Human A549 lung cells infected with PR8 influenza A virus carrying NS1 G184R versus wild-type NS1

A549 human lung adenocarcinoma cells were infected with recombinant influenza A virus strain PR8 (MOI 3, 24 h). One virus carries the parental NS1 protein, which has serine and isoleucine at positions 103 and 106. The other carries the same NS1 with glycine 184 changed to arginine. G184 is needed for NS1 to bind CPSF4, a subunit of the host cleavage and polyadenylation complex, and through it to cause alternative polyadenylation of host mRNAs.

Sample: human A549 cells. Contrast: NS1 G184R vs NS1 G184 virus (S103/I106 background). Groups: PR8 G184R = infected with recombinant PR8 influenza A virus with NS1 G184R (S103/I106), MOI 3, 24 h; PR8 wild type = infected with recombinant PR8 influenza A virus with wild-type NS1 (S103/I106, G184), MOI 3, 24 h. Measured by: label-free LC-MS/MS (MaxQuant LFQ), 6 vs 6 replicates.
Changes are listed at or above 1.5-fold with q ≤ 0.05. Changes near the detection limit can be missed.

Of 4531 proteins compared, 77 were higher and 23 lower in “PR8 G184R” than in “PR8 wild type”.

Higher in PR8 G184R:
- CDKN1A — 6.9x, 6/6 agree
- CKS2 — 3.8x, 6/6 agree
- NRCAM — 3x, 6/6 agree
- HSPB8 — 2.9x, 6/6 agree
- ZNF574 — 2.8x, 6/6 agree
- ZNFX1 — 2.8x, 6/6 agree
- PTGS2 — 2.6x, 6/6 agree
- TAF7 — 2.6x, 6/6 agree
- SAMD9 — 2.5x, 6/6 agree
- DUSP11 — 2.4x, 5/5 agree
- ZNF622 — 2.4x, 6/6 agree
- MLPH — 2.4x, 6/6 agree
- CCNB2 — 2.3x, 5/5 agree
- CLGN — 2.3x, 4/4 agree
- IFIT3 — 2.3x, 6/6 agree
- CHTOP — 2.2x, 6/6 agree
- CCNB1 — 2.1x, 6/6 agree
- CCDC137 — 2x, 6/6 agree
- IFIT5 — 2x, 6/6 agree
- CA2 — 2x, 6/6 agree
- DNAJB6 — 2x, 6/6 agree
- LGALS8 — 2x, 6/6 agree
- TSPYL1 — 2x, 6/6 agree
- PI4K2A — 2x, 6/6 agree
- CCDC59 — 2x, 6/6 agree
- OAS1 — 1.9x, 6/6 agree
- RSL24D1 — 1.9x, 6/6 agree
- BTN2A1 — 1.9x, 6/6 agree
- CHMP1B — 1.8x, 6/6 agree
- POLDIP3 — 1.8x, 6/6 agree
- PFKFB3 — 1.8x, 6/6 agree
- PHLDA2 — 1.8x, 6/6 agree
- EIF1AD — 1.8x, 6/6 agree
- UQCC6 — 1.8x, 6/6 agree
- FASTKD5 — 1.8x, 6/6 agree
- MAP1LC3B2/MAP1LC3B — 1.8x, 6/6 agree
- BPGM — 1.8x, 6/6 agree
- NRBP1 — 1.8x, 6/6 agree
- IFIT1 — 1.7x, 6/6 agree
- PB2 from Influenza A virus — 1.7x, 6/6 agree
- YAF2 — 1.7x, 6/6 agree
- HSPA1A/HSPA1B — 1.7x, 6/6 agree
- C11orf98 — 1.7x, 6/6 agree
- EIF1/EIF1B — 1.7x, 6/6 agree
- DDX56 — 1.7x, 6/6 agree
- PB1 from Influenza A virus — 1.7x, 6/6 agree
- UTP25 — 1.7x, 6/6 agree
- UTP11 — 1.7x, 6/6 agree
- PML — 1.6x, 6/6 agree
- BRD2 — 1.6x, 6/6 agree
- TERF2IP — 1.6x, 6/6 agree
- DPYSL4 — 1.6x, 4/4 agree
- NMD3 — 1.6x, 6/6 agree
- SAP30BP — 1.6x, 6/6 agree
- PA from Influenza A virus — 1.6x, 6/6 agree
- GNL2 — 1.6x, 6/6 agree
- STOM — 1.6x, 6/6 agree
- NKIRAS2 — 1.6x, 4/4 agree
- PNO1 — 1.6x, 6/6 agree
- TIGAR — 1.6x, 6/6 agree
- CDC34 — 1.6x, 6/6 agree
- UBE2Q1 — 1.6x, 6/6 agree
- HMOX1 — 1.6x, 6/6 agree
- SDC1 — 1.5x, 6/6 agree
- C2orf49 — 1.5x, 6/6 agree
- UAP1 — 1.5x, 6/6 agree
- NP from Influenza A virus — 1.5x, 6/6 agree
- RDH10 — 1.5x, 6/6 agree
- JAG1 — 1.5x, 5/5 agree
- POM121C — 1.5x, 6/6 agree
- PPAN — 1.5x, 6/6 agree
- DDRGK1 — 1.5x, 6/6 agree
- PRPF38A — 1.5x, 6/6 agree
- MED10 — 1.5x, 4/4 agree
- CDKN2AIP — 1.5x, 6/6 agree
- KAT7 — 1.5x, 6/6 agree
- NOP53 — 1.5x, 6/6 agree

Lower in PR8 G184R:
- ANTXR1 — 2.4x, 5/5 agree
- SCD — 2.3x, 6/6 agree
- HERC5 — 2.2x, 6/6 agree
- PHLDA1 — 2x, 5/5 agree
- MX1 — 2x, 6/6 agree
- TYMS — 1.9x, 6/6 agree
- PCF11 — 1.7x, 6/6 agree
- C12orf57 — 1.7x, 6/6 agree
- ECE1 — 1.7x, 6/6 agree
- PCLAF — 1.7x, 6/6 agree
- FADS2 — 1.6x, 6/6 agree
- LIMCH1 — 1.6x, 6/6 agree
- FANCD2 — 1.6x, 6/6 agree
- FANCI — 1.6x, 6/6 agree
- CGAS — 1.6x, 6/6 agree
- TAOK1 — 1.6x, 6/6 agree
- WARS1 — 1.6x, 6/6 agree
- JUNB — 1.6x, 6/6 agree
- DCP1A — 1.5x, 6/6 agree
- HLTF — 1.5x, 6/6 agree
- CNTRL — 1.5x, 3/3 agree
- SRBD1 — 1.5x, 5/5 agree
- SLFN5 — 1.5x, 6/6 agree

The differences are mostly small. The cell-cycle inhibitor CDKN1A shows the largest rise, and the mitotic cyclins CCNB1 and CCNB2 also rise. Interferon-stimulated proteins do not move together: IFIT3, IFIT5 and OAS1 are higher, while MX1 and HERC5 are lower.